ROHU_022968 60S ribosomal l10, Labeo rohita

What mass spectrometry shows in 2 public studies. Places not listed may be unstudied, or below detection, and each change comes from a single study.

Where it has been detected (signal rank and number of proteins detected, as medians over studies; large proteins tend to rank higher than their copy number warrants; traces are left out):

intestine	no. 250 of 2000 (1 study)
kidney	no. 300 of 820 (1 study)
kidney (Labeo rohita with Edwardsiella tarda)	no. 300 of 660 (1 study)